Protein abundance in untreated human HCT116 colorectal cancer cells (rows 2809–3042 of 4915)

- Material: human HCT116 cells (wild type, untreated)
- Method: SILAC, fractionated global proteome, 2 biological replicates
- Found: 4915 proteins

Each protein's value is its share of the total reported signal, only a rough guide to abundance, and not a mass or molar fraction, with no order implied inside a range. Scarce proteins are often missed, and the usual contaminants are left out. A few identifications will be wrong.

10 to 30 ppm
- ACOT13 – Acyl-coenzyme A thioesterase 13 [Q9NPJ3]
- AFG2B – ATPase family gene 2 protein homolog B [Q9BVQ7]
- AGPAT5 – 1-acyl-sn-glycerol-3-phosphate acyltransferase epsilon [Q9NUQ2]
- ALDH16A1 – Aldehyde dehydrogenase family 16 member A1 [Q8IZ83]
- ALG1 – Chitobiosyldiphosphodolichol beta-mannosyltransferase [Q9BT22]
- ANAPC1 – Anaphase-promoting complex subunit 1 [Q9H1A4]
- ANAPC7 – Anaphase-promoting complex subunit 7 [Q9UJX3]
- ANKFY1 – Rabankyrin-5 [Q9P2R3]
- AP1S1 – AP-1 complex subunit sigma-1A [P61966]
- AP2S1 – AP-2 complex subunit sigma [P53680]
- APOO – MICOS complex subunit MIC26 [Q9BUR5]
- ARHGEF2 – Rho guanine nucleotide exchange factor 2 [Q92974]
- ARMC1 – Armadillo repeat-containing protein 1 [Q9NVT9]
- ARMC10 – Armadillo repeat-containing protein 10 [Q8N2F6]
- ASCC1 – Activating signal cointegrator 1 complex subunit 1 [Q8N9N2]
- ATG16L1 – Autophagy-related protein 16-1 [Q676U5]
- ATL2 – Atlastin-2 [Q8NHH9]
- ATP6AP2 – Renin receptor [O75787]
- AUP1 – Lipid droplet-regulating VLDL assembly factor AUP1 [Q9Y679]
- AURKB – Aurora kinase B [Q96GD4]
- BAZ2A – Bromodomain adjacent to zinc finger domain protein 2A [Q9UIF9]
- BOD1L1 – Biorientation of chromosomes in cell division protein 1-like 1 [Q8NFC6]
- C12orf57 – Protein C10 [Q99622]
- CAMK2G – Calcium/calmodulin-dependent protein kinase type II subunit gamma [Q13555]
- CASP7 – Caspase-7 [P55210]
- CASP8 – Caspase-8 [Q14790]
- CCDC51 – Mitochondrial potassium channel [Q96ER9]
- CDC16 – Cell division cycle protein 16 homolog [Q13042]
- CDC27 – Cell division cycle protein 27 homolog [P30260]
- CDC42BPA – Serine/threonine-protein kinase MRCK alpha [Q5VT25]
- CDK12 – Cyclin-dependent kinase 12 [Q9NYV4]
- CDK5 – Cyclin-dependent kinase 5 [Q00535]
- CDK5RAP1 – Mitochondrial tRNA methylthiotransferase CDK5RAP1 [Q96SZ6]
- CDKN1A – Cyclin-dependent kinase inhibitor 1 [P38936]
- CEP170 – Centrosomal protein of 170 kDa [Q5SW79]
- CETN3 – Centrin-3 [O15182]
- CFAP20 – Cilia- and flagella-associated protein 20 [Q9Y6A4]
- CHD1 – Chromodomain-helicase-DNA-binding protein 1 [O14646]
- CHLSN – Protein cholesin [Q9BRJ6]
- CHMP2A – Charged multivesicular body protein 2a [O43633]
- CNOT2 – CCR4-NOT transcription complex subunit 2 [Q9NZN8]
- CNOT3 – CCR4-NOT transcription complex subunit 3 [O75175]
- CNPY3 – Protein canopy homolog 3 [Q9BT09]
- COMMD4 – COMM domain-containing protein 4 [Q9H0A8]
- COX15 – Heme A synthase COX15 [Q7KZN9]
- CPNE7 – Copine-7 [Q9UBL6]
- CPSF4 – Cleavage and polyadenylation specificity factor subunit 4 [O95639]
- CSRP2 – Cysteine and glycine-rich protein 2 [Q16527]
- CSTF2T – Cleavage stimulation factor subunit 2 tau variant [Q9H0L4]
- CTSC – Dipeptidyl peptidase 1 [P53634]
- CUTC – Copper homeostasis protein cutC homolog [Q9NTM9]
- CXADR – Coxsackievirus and adenovirus receptor [P78310]
- DAP – Death-associated protein 1 [P51397]
- DCK – Deoxycytidine kinase [P27707]
- DCUN1D5 – DCN1-like protein 5 [Q9BTE7]
- DDAH2 – Putative hydrolase DDAH2 [O95865]
- DHODH – Dihydroorotate dehydrogenase (quinone), mitochondrial [Q02127]
- DNAJB12 – DnaJ homolog subfamily B member 12 [Q9NXW2]
- DNAJC1 – DnaJ homolog subfamily C member 1 [Q96KC8]
- DNAJC10 – DnaJ homolog subfamily C member 10 [Q8IXB1]
- DPM3 – Dolichol-phosphate mannosyltransferase subunit 3 [Q9P2X0]
- DRG2 – Developmentally-regulated GTP-binding protein 2 [P55039]
- DUSP3 – Dual specificity protein phosphatase 3 [P51452]
- EED – Polycomb protein EED [O75530]
- EHMT2 – Histone-lysine N-methyltransferase EHMT2 [Q96KQ7]
- ELOA – Elongin-A [Q14241]
- ELP2 – Elongator complex protein 2 [Q6IA86]
- ENDOD1 – Endonuclease domain-containing 1 protein [O94919]
- ERCC3 – General transcription and DNA repair factor IIH helicase/translocase subunit XPB [P19447]
- ERF – ETS domain-containing transcription factor ERF [P50548]
- ERGIC1 – Endoplasmic reticulum-Golgi intermediate compartment protein 1 [Q969X5]
- ERVK3-1 – Endogenous retrovirus group K3 member 1 [A0A0U1RQV1]
- EXOC2 – Exocyst complex component 2 [Q96KP1]
- EZH2 – Histone-lysine N-methyltransferase EZH2 [Q15910]
- FLAD1 – FAD synthase [Q8NFF5]
- FOCAD – Focadhesin [Q5VW36]
- FOXK1 – Forkhead box protein K1 [P85037]
- FXN – Frataxin, mitochondrial [Q16595]
- GALNT2 – Polypeptide N-acetylgalactosaminyltransferase 2 [Q10471]
- GAN – Gigaxonin [Q9H2C0]
- GEMIN6 – Gem-associated protein 6 [Q8WXD5]
- GEMIN7 – Gem-associated protein 7 [Q9H840]
- GINS3 – DNA replication complex GINS protein PSF3 [Q9BRX5]
- GLUL – Glutamine synthetase [P15104]
- GNPDA2 – Glucosamine-6-phosphate deaminase 2 [Q8TDQ7]
- GOLGA3 – Golgin subfamily A member 3 [Q08378]
- GOLPH3 – Golgi phosphoprotein 3 [Q9H4A6]
- GOSR2 – Golgi SNAP receptor complex member 2 [O14653]
- GPX8 – Probable glutathione peroxidase 8 [Q8TED1]
- GTPBP1 – GTP-binding protein 1 [O00178]
- GYS1 – Glycogen [starch] synthase, muscle [P13807]
- HIBADH – 3-hydroxyisobutyrate dehydrogenase, mitochondrial [P31937]
- HIGD1A – HIG1 domain family member 1A, mitochondrial [Q9Y241]
- HLTF – Helicase-like transcription factor [Q14527]
- HTRA2 – Serine protease HTRA2, mitochondrial [O43464]
- IER3IP1 – Immediate early response 3-interacting protein 1 [Q9Y5U9]
- ISCU – Iron-sulfur cluster assembly enzyme ISCU [Q9H1K1]
- ISY1 – Pre-mRNA-splicing factor ISY1 homolog [Q9ULR0]
- ITGA5 – Integrin alpha-5 [P08648]
- KCTD5 – BTB/POZ domain-containing protein KCTD5 [Q9NXV2]
- KGD4 – Alpha-ketoglutarate dehydrogenase component 4 [P82909]
- KIAA1671 – Uncharacterized protein KIAA1671 [Q9BY89]
- KIN – DNA/RNA-binding protein KIN17 [O60870]
- KITLG – Kit ligand [P21583]
- KNOP1 – Lysine-rich nucleolar protein 1 [Q1ED39]
- KRAS – GTPase KRas [P01116]
- LARS2 – Leucine--tRNA ligase, mitochondrial [Q15031]
- LPCAT1 – Lysophosphatidylcholine acyltransferase 1 [Q8NF37]
- LRRC40 – Leucine-rich repeat-containing protein 40 [Q9H9A6]
- MAP1LC3B2/MAP1LC3B/MAP1LC3A – Microtubule-associated protein 1 light chain 3 beta 2 [A6NCE7]
- MAPK8/MAPK10 – Mitogen-activated protein kinase 8 [P45983]
- MCM3AP – Germinal-center associated nuclear protein [O60318]
- MED17 – Mediator of RNA polymerase II transcription subunit 17 [Q9NVC6]
- MED20 – Mediator of RNA polymerase II transcription subunit 20 [Q9H944]
- METTL14 – N(6)-adenosine-methyltransferase non-catalytic subunit METTL14 [Q9HCE5]
- MFN2 – Mitofusin-2 [O95140]
- MIEN1 – Migration and invasion enhancer 1 [Q9BRT3]
- MMGT1 – ER membrane protein complex subunit 5 [Q8N4V1]
- MORF4L2 – Mortality factor 4-like protein 2 [Q15014]
- MPDU1 – Mannose-P-dolichol utilization defect 1 protein [O75352]
- MRPL23 – Large ribosomal subunit protein uL23m [Q16540]
- MRPS10 – Small ribosomal subunit protein uS10m [P82664]
- MRPS14 – Small ribosomal subunit protein uS14m [O60783]
- MRPS18A – Large ribosomal subunit protein mL66 [Q9NVS2]
- NAA20 – N-alpha-acetyltransferase 20 [P61599]
- NAPG – Gamma-soluble NSF attachment protein [Q99747]
- NCAPG2 – Condensin-2 complex subunit G2 [Q86XI2]
- NCBP2 – Nuclear cap-binding protein subunit 2 [P52298]
- NDUFB8 – NADH dehydrogenase [ubiquinone] 1 beta subcomplex subunit 8, mitochondrial [O95169]
- NDUFC2 – NADH dehydrogenase [ubiquinone] 1 subunit C2 [O95298]
- NDUFS5 – NADH dehydrogenase [ubiquinone] iron-sulfur protein 5 [O43920]
- NECAP2 – Adaptin ear-binding coat-associated protein 2 [Q9NVZ3]
- NIT1 – Deaminated glutathione amidase [Q86X76]
- NOA1 – Nitric oxide-associated protein 1 [Q8NC60]
- NR2C2AP – Nuclear receptor 2C2-associated protein [Q86WQ0]
- NSMCE1 – Non-structural maintenance of chromosomes element 1 homolog [Q8WV22]
- NSMCE3 – Non-structural maintenance of chromosomes element 3 homolog [Q96MG7]
- NUDCD2 – NudC domain-containing protein 2 [Q8WVJ2]
- NUDT9 – ADP-ribose pyrophosphatase, mitochondrial [Q9BW91]
- PDCD4 – Programmed cell death protein 4 [Q53EL6]
- PDIA5 – Protein disulfide-isomerase A5 [Q14554]
- PHF6 – PHD finger protein 6 [Q8IWS0]
- PIK3R4 – Phosphoinositide 3-kinase regulatory subunit 4 [Q99570]
- POLR2G – DNA-directed RNA polymerase II subunit RPB7 [P62487]
- POLR2L – DNA-directed RNA polymerases I, II, and III subunit RPABC5 [P62875]
- POP4 – Ribonuclease P protein subunit p29 [O95707]
- PPHLN1 – Periphilin-1 [Q8NEY8]
- PPP1R14C – Protein phosphatase 1 regulatory subunit 14C [Q8TAE6]
- PPP2R5E – Serine/threonine-protein phosphatase 2A 56 kDa regulatory subunit epsilon isoform [Q16537]
- PPWD1 – Peptidylprolyl isomerase domain and WD repeat-containing protein 1 [Q96BP3]
- PRKACA – cAMP-dependent protein kinase catalytic subunit alpha [P17612]
- PROCR – Endothelial protein C receptor [Q9UNN8]
- PROSER2 – Proline and serine-rich protein 2 [Q86WR7]
- PSMG3 – Proteasome assembly chaperone 3 [Q9BT73]
- PTGFRN – Prostaglandin F2 receptor negative regulator [Q9P2B2]
- PTPN2 – Tyrosine-protein phosphatase non-receptor type 2 [P17706]
- QTRT2 – Queuine tRNA-ribosyltransferase accessory subunit 2 [Q9H974]
- RAB23 – Ras-related protein Rab-23 [Q9ULC3]
- RAB9A – Ras-related protein Rab-9A [P51151]
- RABL6 – Rab-like protein 6 [Q3YEC7]
- RAD18 – E3 ubiquitin-protein ligase RAD18 [Q9NS91]
- RAD50 – DNA repair protein RAD50 [Q92878]
- RBBP6 – E3 ubiquitin-protein ligase RBBP6 [Q7Z6E9]
- RBM19 – Probable RNA-binding protein 19 [Q9Y4C8]
- RBM5 – RNA-binding protein 5 [P52756]
- RHOT2 – Mitochondrial Rho GTPase 2 [Q8IXI1]
- RIC8A – Chaperone Ric-8A [Q9NPQ8]
- RING1 – E3 ubiquitin-protein ligase RING1 [Q06587]
- ROMO1 – Reactive oxygen species modulator 1 [P60602]
- RPP25L – Ribonuclease P protein subunit p25-like protein [Q8N5L8]
- RSRC2 – Arginine/serine-rich coiled-coil protein 2 [Q7L4I2]
- RSU1 – Ras suppressor protein 1 [Q15404]
- RTN3 – Reticulon-3 [O95197]
- SCAF4 – SR-related and CTD-associated factor 4 [O95104]
- SCARB2 – Lysosome membrane protein 2 [Q14108]
- SEC63 – Translocation protein SEC63 homolog [Q9UGP8]
- SENP3 – Sentrin-specific protease 3 [Q9H4L4]
- SERF2 – Small EDRK-rich factor 2 [P84101]
- SH3GLB2 – Endophilin-B2 [Q9NR46]
- SHC1 – SHC-transforming protein 1 [P29353]
- SHPK – Sedoheptulokinase [Q9UHJ6]
- SIGMAR1 – Sigma non-opioid intracellular receptor 1 [Q99720]
- SKA1 – SKA complex subunit 1 [Q96BD8]
- SKIC2 – Superkiller complex protein 2 [Q15477]
- SLC29A1 – Equilibrative nucleoside transporter 1 [Q99808]
- SMAD4 – Mothers against decapentaplegic homolog 4 [Q13485]
- SMG8 – Nonsense-mediated mRNA decay factor SMG8 [Q8ND04]
- SNX8 – Sorting nexin-8 [Q9Y5X2]
- SP100 – Nuclear autoantigen Sp-100 [P23497]
- SRPK2 – SRSF protein kinase 2 [P78362]
- STK3 – Serine/threonine-protein kinase 3 [Q13188]
- STRIP1 – Striatin-interacting protein 1 [Q5VSL9]
- STX10 – Syntaxin-10 [O60499]
- SUDS3 – Sin3 histone deacetylase corepressor complex component SDS3 [Q9H7L9]
- SUGP1 – SURP and G-patch domain-containing protein 1 [Q8IWZ8]
- SULT1A4/SULT1A3 – Sulfotransferase 1A4 [P0DMN0]
- SYNJ2BP – Synaptojanin-2-binding protein [P57105]
- TAB1 – TGF-beta-activated kinase 1 and MAP3K7-binding protein 1 [Q15750]
- TASOR – Protein TASOR [Q9UK61]
- TBC1D4 – TBC1 domain family member 4 [O60343]
- TCHH – Trichohyalin [Q07283]
- TERF2 – Telomeric repeat-binding factor 2 [Q15554]
- TFCP2 – Alpha-globin transcription factor CP2 [Q12800]
- TIMMDC1 – Complex I assembly factor TIMMDC1, mitochondrial [Q9NPL8]
- TMED2 – Transmembrane emp24 domain-containing protein 2 [Q15363]
- TMED5 – Transmembrane emp24 domain-containing protein 5 [Q9Y3A6]
- TMED8 – Protein TMED8 [Q6PL24]
- TMEM258 – Dolichyl-diphosphooligosaccharide--protein glycosyltransferase subunit TMEM258 [P61165]
- TMEM87A – Transmembrane protein 87A [Q8NBN3]
- TNKS1BP1 – 182 kDa tankyrase-1-binding protein [Q9C0C2]
- TRIM47 – E3 ubiquitin-protein ligase TRIM47 [Q96LD4]
- TRMT1L – tRNA (guanine(27)-N(2))-dimethyltransferase [Q7Z2T5]
- TRMT5 – tRNA (guanine(37)-N(1))-methyltransferase [Q32P41]
- TRMT6 – tRNA (adenine(58)-N(1))-methyltransferase non-catalytic subunit TRM6 [Q9UJA5]
- TRRAP – Transformation/transcription domain-associated protein [Q9Y4A5]
- TSC22D1 – TSC22 domain family protein 1 [Q15714]
- TSTD1 – Thiosulfate:glutathione sulfurtransferase [Q8NFU3]
- UBE2E1 – Ubiquitin-conjugating enzyme E2 E1 [P51965]
- UBE3C – Ubiquitin-protein ligase E3C [Q15386]
- UBR5 – E3 ubiquitin-protein ligase UBR5 [O95071]
- UPF2 – Regulator of nonsense transcripts 2 [Q9HAU5]
- UQCC2 – Ubiquinol-cytochrome c reductase complex assembly factor 2 [Q9BRT2]
- USP9X – Ubiquitin carboxyl-terminal hydrolase 9X [Q93008]
- UTRN – Utrophin [P46939]
- VAMP8 – Vesicle-associated membrane protein 8 [Q9BV40]
- VAV2 – Guanine nucleotide exchange factor VAV2 [P52735]
- VPS25 – Vacuolar protein-sorting-associated protein 25 [Q9BRG1]
- WASF2 – Actin-binding protein WASF2 [Q9Y6W5]
- WASL – Actin nucleation-promoting factor WASL [O00401]
- WDR44 – WD repeat-containing protein 44 [Q5JSH3]
- WDR70 – WD repeat-containing protein 70 [Q9NW82]
- ZC3H18 – Zinc finger CCCH domain-containing protein 18 [Q86VM9]
- ZFAND1 – AN1-type zinc finger protein 1 [Q8TCF1]
- ZNG1A/ZNG1E/ZNG1C/… – Zinc-regulated GTPase metalloprotein activator 1A [Q9BRT8]